== Mus musculus Late secretory pathway protein AVL9 homolog (Avl9) ==

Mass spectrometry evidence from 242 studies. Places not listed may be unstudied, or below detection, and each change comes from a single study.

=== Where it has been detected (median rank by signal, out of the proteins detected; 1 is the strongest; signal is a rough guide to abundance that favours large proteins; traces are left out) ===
MIN6 cells | #150 of 8300 (1 study)
nucleus accumbens | #990 of 5400 (1 study)
midbrain | #1000 of 5100 (1 study)
frontal cortex | #1200 of 5400 (2 studies, 630 to 1700)
thalamus | #1600 of 8800 (1 study)
striatum | #1600 of 5700 (7 studies, 900 to 2100)
blood myeloid cells | #1700 of 6000 (1 study)
astrocytes | #1800 of 6200 (1 study)
B16 cells | #1700 of 5600 (1 study)
muscle stem cells | #2000 of 6900 (1 study)
hypothalamus | #1900 of 6200 (6 studies, 1100 to 2700)
kidney tubules | #1900 of 6100 (2 studies, 1900 to 2000)
hippocampal neurons | #2300 of 7300 (2 studies, 2200 to 2300)
cortex | #2000 of 5400 (2 studies, 1900 to 2000)
pancreatic islets | #2300 of 7200 (4 studies, 1600 to 2600)
brain | #2100 of 5800 (34 studies, middle half 1700 to 2400)
prefrontal cortex | #2100 of 5600 (4 studies, 1600 to 2600)
hippocampus | #2100 of 4800 (29 studies, middle half 1700 to 2500)
cerebellum | #2500 of 6600 (5 studies, 1600 to 3700)
testis | #2900 of 8400 (3 studies, 510 to 5000)
retina | #2400 of 5400 (6 studies, 1400 to 3900)
cultured hippocampal neurons | #2200 of 4400 (1 study)
cerebral cortex | #2400 of 5000 (13 studies, middle half 1900 to 2900)
cortical thymic epithelial cells | #1900 of 2900 (1 study)
late 2-cell embryo | #2500 of 5200 (2 studies, 2300 to 2700)
cortical neurons (Mus musculus with West Nile virus) | #2400 of 4800 (1 study)
forebrain | #3000 of 7600 (1 study)
neocortex | #2500 of 5100 (1 study)
activated B cells | #3100 of 7800 (2 studies, 2600 to 3600)
colon epithelial cells | #3000 of 7300 (2 studies, 2800 to 3200)
primary neurons | #3400 of 9200 (1 study)
late 1-cell embryo | #2600 of 5200 (2 studies, 2200 to 2900)
spinal cord | #2600 of 5300 (2 studies, 2100 to 3100)
ML-1 cells | #3100 of 7100 (1 study)
lung fibroblasts | #3100 of 7100 (1 study)
cancer-associated fibroblasts | #2800 of 5500 (1 study)
cortical neurons | #2900 of 5800 (6 studies, 2000 to 4100)
MII oocytes | #2700 of 5200 (2 studies, 2400 to 3000)
mini-oocytes | #3000 of 6000 (1 study)
colon | #3600 of 8200 (4 studies, 3200 to 6500)
neural retina | #3100 of 6200 (2 studies, 2700 to 3500)
ventral tegmental area | #2300 of 3200 (1 study)
embryo head | #3500 of 7400 (1 study)
inhibitory forebrain neurons | #2600 of 3800 (1 study)
NSC-34 cells | #3300 of 6300 (1 study)
N9 microglia | #3400 of 6300 (1 study)
embryonic fibroblasts | #3500 of 6900 (7 studies, 2200 to 5200)
distal colon | #3300 of 6000 (1 study)
B16-F10 cells | #3700 of 7400 (1 study)
CD4+ T cells | #3600 of 7100 (3 studies, 810 to 4400)
podocytes | #3700 of 7400 (1 study)
thymus | #3800 of 7900 (2 studies, 3600 to 4100)
bone marrow neutrophils | #2800 of 4200 (1 study)
proximal colon | #3400 of 5900 (1 study)
B cells | #3700 of 6800 (2 studies, 3600 to 3800)
cortical astrocytes | #3600 of 6500 (1 study)
bone marrow | #3900 of 7600 (2 studies, 3500 to 4300)
subcutaneous adipose tissue | #3500 of 6200 (2 studies, 1500 to 5500)
dentate gyrus | #3100 of 4700 (1 study)
pancreatic epithelial cells | #3300 of 5400 (1 study)
liver | #4000 of 7500 (10 studies, middle half 3700 to 4300)
brain endothelial cells | #4000 of 7200 (1 study)
cultured microglia | #3900 of 7000 (1 study)
kidney | #3800 of 6600 (11 studies, middle half 3300 to 4200)
glomeruli | #4700 of 9700 (1 study)
glomerulus | #4000 of 7200 (2 studies, 2300 to 5700)
cytotoxic T cells | #3900 of 6800 (2 studies, 3800 to 4000)
spinal cord stem cell cultures | #4200 of 7700 (1 study)
spinal cord macrophages | #4400 of 8400 (1 study)
mIMCD3 cells | #3600 of 5400 (1 study)
LM3 cells | #3700 of 5800 (1 study)
intestinal epithelial cells | #4100 of 7300 (1 study)
small intestine | #3900 of 6000 (2 studies, 3300 to 4500)
CD8+ T cells | #4100 of 6800 (8 studies, middle half 3800 to 4400)
spleen | #4600 of 8300 (3 studies, 3600 to 5500)
gonadal white adipocytes | #4500 of 7600 (1 study)
BV-2 cells | #4300 of 7100 (2 studies, 4100 to 4600)
pancreas | #4400 of 7400 (2 studies, 4300 to 4600)
microglia | #4100 of 6300 (5 studies, 3500 to 5700)
liver sinusoidal endothelial cells | #4200 of 6500 (1 study)
NIH-3T3 cells | #4100 of 6200 (2 studies, 3400 to 4700)
preosteoclasts | #3900 of 5600 (1 study)
MH22a cells | #4100 of 6300 (1 study)
Th2 cells | #4400 of 7200 (2 studies, 4200 to 4700)
lymph node T cells | #4400 of 7000 (1 study)
T cells | #4600 of 7400 (1 study)
primary myoblasts | #4100 of 6000 (1 study)
large intestine | #4600 of 7300 (1 study)
blood progenitor cells | #4900 of 8300 (1 study)
anterior presomitic mesoderm | #4800 of 7800 (1 study)
bone marrow-derived macrophages | #4400 of 6500 (3 studies, 3900 to 5300)
C2C12 cells | #4600 of 7200 (1 study)
stomach | #4800 of 7700 (3 studies, 4400 to 5800)
immortalized bone marrow-derived macrophages | #4300 of 6300 (1 study)
tenocytes | #4300 of 6200 (1 study)
kidney glomerulus | #5200 of 8800 (1 study)
gonadal adipose tissue | #4500 of 6400 (1 study)
pancreatic cancer cells | #4800 of 7100 (1 study)
lung | #5400 of 8800 (4 studies, 4000 to 5600)
spermatocytes | #4900 of 7000 (1 study)
IMG microglial cells | #5300 of 8100 (1 study)
somites | #5300 of 7800 (1 study)
visceral adipose tissue | #5700 of 8700 (1 study)
posterior presomitic mesoderm | #5400 of 7800 (1 study)

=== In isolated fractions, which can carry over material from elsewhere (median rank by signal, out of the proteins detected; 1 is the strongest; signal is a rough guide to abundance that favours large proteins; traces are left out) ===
striatum, synaptosomes | #1100 of 7800 (1 study)
cerebral cortex, synaptoneurosomes | #1200 of 8600 (1 study)
hippocampus, synaptosomes | #1500 of 5000 (1 study)
cerebral cortex, synaptosomes | #2200 of 8100 (1 study)
hippocampus, cytosol | #2200 of 7800 (1 study)

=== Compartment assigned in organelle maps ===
cytoplasm (UniProt gives recycling endosome and membrane) | liver

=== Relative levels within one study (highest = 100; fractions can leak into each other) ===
brain 100, kidney 35, liver 32
morula 100, 8-cell embryo 95, 4-cell embryo 91, late 1-cell embryo 90, down to blastocyst 38
cultured microglia 100, BV-2 cells 75, microglia 34
brain 100, kidney 48, liver 41
brain 100, small intestine 46, kidney 41, stomach 35, down to subcutaneous white adipose tissue 25
dorsal spinal cord 100, sciatic nerve 35, dorsal root ganglion 33
fractions of neural stem cells: whole 100, cytosol 90, nucleus 30

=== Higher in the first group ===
MYCi361 vs untreated, both activated, in primary B cells from mouse lymph nodes: 1.5x (n=3)
LPS (6 h) vs untreated, in MARCKS knockout cells, in immortalized mouse macrophages with CRISPR MARCKS knockout: quantified only in KO LPS 6 h (n=3)
LPS (24 h) vs untreated, in MARCKS knockout cells, in immortalized mouse macrophages with CRISPR MARCKS knockout: quantified only in KO LPS 24 h (n=3)
hepatocyte Tsc1 knockout with RagA GTP vs wild type, in livers of adult female mice after 24 h fasting: 1.4x (n=4)
osmotic stress (sucrose 450 mosm/L, 24 h) vs control medium, both Bpgm knockdown, in mouse embryonic fibroblast (MEF) cells: 2.3x (n=5)
tirapazamine-resistant subline (kept in 5 µM tirapazamine) vs parental line, in mouse MH22a hepatoma cells: 1.4x (n=3)
4F mini-oocytes (day 21) vs in vivo fully grown oocytes, in oocyte-like cells (mini-oocytes) induced in culture from mouse embryonic stem cells vs fully grown oocytes collected from ovaries of mice: 2.3x (n=3)
8F mini-oocytes (day 21) vs in vivo fully grown oocytes, in oocyte-like cells (mini-oocytes) induced in culture from mouse embryonic stem cells vs fully grown oocytes collected from ovaries of mice: 2x (n=3)
4 weeks vs 1 week of age, in spleen of C57BL/6J mice: 1.6x (n=10)

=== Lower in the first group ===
anti-IgM (40 h) vs naive, in B cells purified from lymph nodes of adult C57BL/6 mice: 2.1x (n=3)
anti-IgM + anti-CD40 (40 h) vs naive, in B cells purified from lymph nodes of adult C57BL/6 mice: 2.1x (n=3)
anti-IgM + anti-CD40 + IL-4 (40 h) vs naive, in B cells purified from lymph nodes of adult C57BL/6 mice: 1.7x (n=3)
methyl beta-cyclodextrin (6 h) vs vehicle, in membrane fraction of bone marrow cells from INR leukemic mice cultured ex vivo: 1.6x (n=3)
wild-type C. rodentium-attached cells (6 dpi) vs uninfected, in EpCAM+ colonic epithelial cells sorted from distal colon of C57BL/6 mice: 2.1x (n=3)
CRM12 C. rodentium-attached cells (6 dpi) vs uninfected, in EpCAM+ colonic epithelial cells sorted from distal colon of C57BL/6 mice: 2x (n=3)
serum/LIF steady state vs 2iL ground state, in mouse E14Tg2a embryonic stem cells: quantified only in 2iL ground state (n=3)
epiblast-like stem cells (72 h) vs 2iL ground state, in mouse E14Tg2a embryonic stem cells: quantified only in 2iL ground state (n=3)
2iL to serum/LIF for 1 day vs 2iL, in mouse E14Tg2a embryonic stem cells: quantified only in 2iL ground state (n=3)
2iL to serum/LIF for 3 days vs 2iL, in mouse E14Tg2a embryonic stem cells: quantified only in 2iL ground state (n=3)
2iL to serum/LIF for 7 days vs 2iL, in mouse E14Tg2a embryonic stem cells: quantified only in 2iL ground state (n=3)
wild-type Citrobacter rodentium infection vs uninfected, in intestinal epithelial cells isolated from the colon of mice: 1.5x (n=2)
CDAHFD vs regular chow, in liver of mice: 1.5x (n=6)

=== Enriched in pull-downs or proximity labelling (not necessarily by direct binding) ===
APEX2 labeling vs APEX2-negative control, in streptavidin pull-downs from striatum of adult mice with APEX2 expressed in dopaminergic neurons: quantified only in Str APEX2 (n=4)
Anxa1-Cre APEX2 pull-down vs Cre-negative control, Lrrk2 G2019S vehicle, in streptavidin pull-downs of APEX2-biotinylated proteins from the striatum of adult mice with Anxa1-Cre-targeted dopamine axons: 7x (n=3)

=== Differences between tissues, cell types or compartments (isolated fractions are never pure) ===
isolated brain endothelial cells vs full brain tissue, in Mus musculus: 11x lower (n=4)
cerebellum vs frontal cortex, in Mus musculus: 1.8x lower (n=8)
dorsal spinal cord vs dorsal root ganglia, in Mus musculus: 3x higher (n=6)
kidney vs brain, in Mus musculus: 2.9x lower (n=2)
kidney vs brain, in Mus musculus: 2.1x lower (n=2)
liver vs brain, in Mus musculus: 3.2x lower (n=2)
liver vs brain, in Mus musculus: 2.5x lower (n=2)
nucleus vs whole cell input, in mouse neural stem cells: 3.1x lower (n=4)
nucleus vs cytosol, in mouse neural stem cells: 3x lower (n=4)

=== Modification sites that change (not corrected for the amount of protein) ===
S244 phosphorylation (Q80U56): pilocarpine-induced status epilepticus vs mock treatment, both 4 h after, diazepam given to both, in hippocampus of adult male C57BL/6N mice: 1.4x higher (n=4)